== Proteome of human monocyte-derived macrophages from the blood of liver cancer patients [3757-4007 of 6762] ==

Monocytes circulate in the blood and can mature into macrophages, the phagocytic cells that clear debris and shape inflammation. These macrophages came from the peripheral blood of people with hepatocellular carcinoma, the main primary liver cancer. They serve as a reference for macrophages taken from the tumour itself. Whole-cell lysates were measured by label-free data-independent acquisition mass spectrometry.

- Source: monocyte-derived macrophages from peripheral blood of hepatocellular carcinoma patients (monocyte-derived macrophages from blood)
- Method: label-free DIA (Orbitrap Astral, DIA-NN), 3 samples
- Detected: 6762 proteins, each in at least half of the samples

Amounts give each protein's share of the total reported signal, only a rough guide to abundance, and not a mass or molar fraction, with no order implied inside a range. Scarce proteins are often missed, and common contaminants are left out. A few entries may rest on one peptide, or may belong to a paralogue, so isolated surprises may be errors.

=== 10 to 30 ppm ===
- ABHD6
- ABT1
- ADCK5
- ADSL
- AFF4
- AGPAT2
- AGRN
- AKAP17A
- ALG10
- ALG11
- AMFR
- AMPD2
- ANAPC7
- APOM
- ARAF
- ARFGAP3
- ARFGEF1
- ARHGAP25
- ARHGAP30
- ARHGEF6
- ASL
- ATF7IP
- ATG16L1
- ATM
- B3GLCT
- B4GAT1
- BABAM1
- BLVRA
- BRD8
- BTBD6
- BTK
- BZW2
- C19orf25
- CBLB
- CC2D1B
- CCDC137
- CENPC
- CEP250
- CEP43
- CERT1
- CHCHD6
- CHD5
- CIB1
- CLINT1
- CNTLN
- COPRS
- COX19
- CSNK1G2
- CUL1
- CUL4B
- CYB5R4
- CYP2S1
- CYTH4
- DDRGK1
- DDX31
- DDX51
- DIS3L
- DMAC2L
- DNAAF2
- DOK2
- DPP9
- ECPAS
- EEF1E1
- EIF2B3
- ELP1
- ENDOD1
- EPS15L1
- FBP1
- FBXO3
- FLNA
- FSAF1
- FURIN
- GALM
- GATB
- GBF1
- GCA
- GDPD1
- GEMIN4
- GFPT2
- GGA1
- GHDC
- GLE1
- GLUL
- GMPPB
- GOLGA7
- GOPC
- GPATCH4
- GPR89A
- GRIPAP1
- GTF2A2
- GTF3C4
- GTF3C5
- GUF1
- HABP2
- HACL1
- HDAC3
- HIRA
- HNMT
- HOMER3
- HSCB
- HUWE1
- ICAM5
- ICMT
- IGBP1
- IL10RB
- IL21
- IL27
- IQGAP3
- ISCA2
- ITGA6
- ITIH1
- ITPR3
- ITPRID2
- JPT1
- KAT7
- KCTD9
- KRTCAP2
- L2HGDH
- LDAH
- LILRB4
- LRRN2
- MAGOHB
- MAPK3
- MCEE
- MFSD10
- MLYCD
- MPHOSPH8
- MPI
- MRPL14
- MRPL30
- MRPS11
- MSH2
- MSL3
- MSMO1
- MTA1
- MTPAP
- MVD
- MYC
- MYEF2
- MYL1
- NARF
- NFYC
- NLE1
- NOB1
- NRGN
- NUFIP2
- NXT1
- OTUD7B
- OVCA2
- PALS2
- PCIF1
- PDK1
- PDXDC1
- PEX11B
- PHAX
- PHF3
- PIGT
- PIP4K2C
- PITPNB
- PKN1
- PLXDC2
- PPFIA3
- PPP1R9B
- PPWD1
- PRELID3B
- PRKCE
- PRORP
- PTGR3
- PTRHD1
- QTRT1
- RAB24
- RAMAC
- RASA4B
- RB1
- RBM5
- RBMX2
- RDH10
- RHBDD2
- RMDN2
- RNGTT
- RNPC3
- RPAP3
- RPS6KA1
- RRP15
- RTF1
- SCAF8
- SCAMP2
- SDAD1
- SELENOH
- SERINC1
- SH3PXD2B
- SIRPA
- SLC25A32
- SLC27A2
- SLC35E1
- SLC39A14
- SLC4A4
- SLC9A1
- SMPD4
- SNAP29
- SPATS2L
- SPI1
- SPTBN2
- SS18
- STAM
- STARD7
- STAU1
- STRIP1
- STRN3
- SUN1
- SURF1
- TCERG1L
- THYN1
- TIMM21
- TJAP1
- TMC6
- TMEM245
- TMOD2
- TOE1
- TOPBP1
- TOX4
- TRAPPC4
- TRIM25
- TRMT1
- TRMT5
- TSNAX
- TWSG1
- UBE3A
- UGCG
- UNC45A
- UNG
- UQCC3
- URB1
- VAMP2
- VAT1L
- VMA22
- VPS16
- VPS36
- VPS37C
- WASHC4
- WDR81
- YIF1B
- YIPF5
- ZC3H11A
- ZC3H13
- ZC3H18
- ZEB2
- ZMYM4
- ZNF318
- ZNF592
- ZNF800